Mus musculus Myopalladin (Mypn)

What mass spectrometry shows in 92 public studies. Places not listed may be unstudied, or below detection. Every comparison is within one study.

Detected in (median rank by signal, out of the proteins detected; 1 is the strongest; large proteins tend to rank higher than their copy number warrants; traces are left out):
* diaphragm; rank 630 of 6100 (1 study)
* skeletal muscle fibers; rank 320 of 1500 (3 studies, 280 to 760)
* muscle; rank 420 of 2200 (2 studies, 320 to 530)
* gastrocnemius muscle; rank 540 of 3100 (6 studies, 120 to 910)
* muscle-tendon junction; rank 570 of 3400 (1 study)
* extensor digitorum longus muscle; rank 630 of 3400 (2 studies, 530 to 720)
* soleus muscle; rank 740 of 4200 (7 studies, 150 to 1200)
* skeletal muscle; rank 670 of 3300 (15 studies, middle half 480 to 930)
* tibialis anterior muscle; rank 540 of 2000 (3 studies, 450 to 600)
* cardiomyocytes; rank 820 of 3900 (2 studies, 570 to 1100)
* left atrium; rank 960 of 5300 (2 studies, 760 to 1200)
* quadriceps muscle; rank 740 of 3100 (3 studies, 340 to 890)
* flexor digitorum brevis muscle; rank 560 of 1700 (1 study)
* right atrium; rank 1100 of 5500 (2 studies, 980 to 1300)
* left ventricle; rank 1100 of 4800 (5 studies, 750 to 1600)
* triceps brachii muscle; rank 710 of 2000 (1 study)
* cortical GFP-negative cells; rank 1100 of 4700 (1 study)
* right ventricle; rank 1200 of 4900 (3 studies, 870 to 1700)
* heart left ventricle; rank 960 of 2900 (7 studies, 470 to 1800)
* rectus femoris muscle; rank 1100 of 2700 (1 study)
* heart; rank 1400 of 3900 (29 studies, middle half 1000 to 1800)
* lens fiber cells; rank 1100 of 2300 (1 study)
* tendon; rank 1600 of 3600 (1 study)
* muscle stem cells; rank 2600 of 6900 (1 study)
* heart infarct border zone; rank 1700 of 2900 (1 study)
* NIH-3T3 cells; rank 2600 of 5700 (1 study)

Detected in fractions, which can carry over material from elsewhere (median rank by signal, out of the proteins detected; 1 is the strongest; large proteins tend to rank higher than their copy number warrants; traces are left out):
* heart, decellularized extracellular matrix; rank 170 of 2600 (1 study)
* skeletal muscle, insoluble fraction; rank 280 of 1800 (1 study)
* heart, membranes; rank 600 of 4900 (1 study)
* heart left ventricle, soluble fraction; rank 660 of 3800 (1 study)
* skeletal muscle, soluble fraction; rank 870 of 3100 (1 study)

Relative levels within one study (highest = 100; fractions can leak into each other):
* skeletal muscle 100, heart 37, stomach 17

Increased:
* mouse CCE embryonic stem cells | Lsd1 knockout vs wild type | 3.4× (n=4)
* primary myoblasts isolated from mouse gastrocnemius muscle and expanded in culture | ERK inhibitor (24 h) vs DMSO | 3.2× (n=3)

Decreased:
* C2C12 mouse myotubes | T-cadherin siRNA vs control siRNA | 1.9× (n=4)
* mouse CCE embryonic stem cells | wild-type LSD1 rescue vs Lsd1 knockout | 3.2× (n=4)
* mouse CCE embryonic stem cells | catalytic-mutant LSD1 (A540E/K662A) rescue vs Lsd1 knockout | 2.3× (n=4)
* gastrocnemius muscle of adult male mice | COX10 knockout vs wild type | 1.6× (n=3)
* heart tissue of mice | heterozygous Chchd10 mutant knock-in vs wild type | 1.3× (n=4)
* tibialis anterior skeletal muscle of adult mice | p300/CBP double knockout (day 5) vs wild type | 1.5× (n=3)

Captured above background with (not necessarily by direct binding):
* biotinylated proteins captured from hippocampal CA1 pyramidal neurons of mice | Homer1 intrabody-TurboID vs control TurboID | quantified only in Homer1-TurboID (n=4)
* streptavidin pull-downs from quadriceps muscle of adult mice | titin-BioID knock-in vs wild type | 12× (n=3)
* streptavidin pull-downs from sternocleidomastoid muscle of biotin-injected mice | neurofascin-155-TurboID proximity labelling vs no-TurboID control | quantified only in Nfasc-TurboID (n=2)

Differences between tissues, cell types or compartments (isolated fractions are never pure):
* Mus musculus | GFP-positive interneurons vs GFP-negative cells, both sham | 1.7× higher (n=6)
* Mus musculus nuclear extract | kidney vs liver, ZT4 | 1.6× higher (n=3)
* myosin-heavy-chain-immunolabeled, laser-microdissected skeletal muscle fibers from soleus and tibialis anterior of wild-type mice | type IIx vs type I fibers | 1.9× lower (n=13)
* soleus muscle of mice, dissected into parts | tendon vs central muscle | 4.1× lower (n=4)
* soleus muscle of mice, dissected into parts | tendon vs muscle-tendon junction | 3.4× lower (n=4)

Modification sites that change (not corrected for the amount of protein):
* S678 phosphorylation (Q5DTJ9): mouse embryonic stem cells (E14TG2a) differentiated towards epiblast-like cells | 30 min of epiblast-like cell induction vs untreated | quantified only in 30 min (n=4)
* S681 phosphorylation (Q5DTJ9): mouse embryonic stem cells (E14TG2a) differentiated towards epiblast-like cells | 30 min of epiblast-like cell induction vs untreated | quantified only in 30 min (n=4)